Title: Transcription elongation factor A protein-like 3 (Tceal3) in Mus musculus

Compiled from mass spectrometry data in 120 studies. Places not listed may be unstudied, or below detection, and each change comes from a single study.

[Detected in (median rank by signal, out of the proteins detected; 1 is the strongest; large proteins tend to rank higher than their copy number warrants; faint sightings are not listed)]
- motor cortex	#300 of 2100 (1 study)
- hypothalamus	#1000 of 6000 (7 studies, 460 to 4100)
- brainstem	#920 of 5000 (2 studies, 860 to 980)
- dentate gyrus granule cell layer	#820 of 3700 (1 study)
- corpus callosum	#990 of 5100 (2 studies, 310 to 1700)
- cerebellum	#840 of 3400 (9 studies, middle half 300 to 1800)
- spinal cord	#860 of 3300 (3 studies, 260 to 4500)
- retina	#820 of 2600 (8 studies, middle half 770 to 900)
- cortex	#1000 of 3400 (2 studies, 370 to 1700)
- hippocampus	#1200 of 4000 (24 studies, middle half 570 to 2000)
- frontal cortex	#1000 of 2800 (2 studies, 150 to 1900)
- forebrain	#1300 of 4700 (2 studies, 840 to 1800)
- midbrain	#1400 of 5100 (1 study)
- hippocampal CA pyramidal cell layer	#1300 of 3800 (1 study)
- nucleus accumbens	#1600 of 5400 (1 study)
- striatum	#1500 of 4900 (8 studies, middle half 740 to 2500)
- cerebral cortex	#1800 of 6500 (8 studies, middle half 1100 to 2600)
- neural retina	#1800 of 5300 (1 study)
- pancreatic islets	#2200 of 7200 (4 studies, 840 to 3700)
- brain	#1800 of 4400 (24 studies, middle half 890 to 2500)
- cortico-hippocampal neurons	#1900 of 3800 (1 study)
- cortical neurons	#2400 of 5500 (3 studies, 1000 to 3300)
- thoracic aorta	#3100 of 7900 (1 study)
- hippocampal graft (Homo sapiens with Mus musculus)	#3100 of 7600 (1 study)
- prefrontal cortex	#3600 of 6400 (1 study)
- cortical GFP-negative cells	#3100 of 4700 (1 study)
- brain endothelial cells	#3000 of 4300 (1 study)
- anterior presomitic mesoderm	#4300 of 7500 (1 study)
- somites	#4400 of 7500 (1 study)
- lung fibroblasts	#4300 of 7100 (1 study)
- testis	#5200 of 9600 (2 studies, 4600 to 5800)
- posterior presomitic mesoderm	#4600 of 7400 (1 study)
- kidney glomerulus	#5200 of 8800 (1 study)
- microglia	#5100 of 8300 (2 studies, 4100 to 6100)
- thalamus	#5700 of 8800 (1 study)

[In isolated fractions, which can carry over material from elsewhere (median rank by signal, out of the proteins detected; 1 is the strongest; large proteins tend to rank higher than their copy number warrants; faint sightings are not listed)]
- cortical neuron soma, soma	#810 of 5800 (1 study)
- inferior colliculus, synaptosome-enriched P2 fraction	#770 of 4700 (1 study)
- astrocytes, culture medium	#700 of 3400 (1 study)

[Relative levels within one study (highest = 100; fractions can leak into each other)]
- brain 100, liver 8, kidney 8

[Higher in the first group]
- aorta arch of adult male Ldlr-/- mice | high-fat diet vs normal chow diet | quantified only in High-fat diet (n=5)

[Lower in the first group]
- islets of Langerhans from young adult mice | beta-cell Atg7 knockout vs littermate control | 1.4-fold (n=3)

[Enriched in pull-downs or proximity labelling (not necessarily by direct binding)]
- streptavidin pull-downs from L3-L5 dorsal root ganglia of adult mice fed biotin water | Advillin-Cre TurboID vs Cre-negative control, both given biotin water | quantified only in TurboID neurons (n=8)

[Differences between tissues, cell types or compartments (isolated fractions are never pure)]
- Mus musculus | dentate gyrus granule cells vs CA pyramidal cells | 2-fold higher (n=2)
- Mus musculus | kidney vs brain | 13-fold lower (n=2)
- Mus musculus | liver vs brain | 12-fold lower (n=2)
- Mus musculus | outer nuclear layer vs photoreceptor segments, in control mice | 7.5-fold higher (n=6)
- Mus musculus | telencephalon vs cerebellum | 2.8-fold lower (n=4)

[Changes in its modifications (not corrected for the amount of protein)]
- S120 phosphorylation (Q8R0A5): brain (anterior left hemisphere) of mice | P301S (PS19) tauopathy model vs wild type | 1.8-fold lower (n=4)
- S120 phosphorylation (Q8R0A5): quiescent primary lung fibroblasts from mice, grown to confluence in culture | 32 °C vs 37 °C, both in 350 mOsm/l medium | 1.6-fold higher (n=2)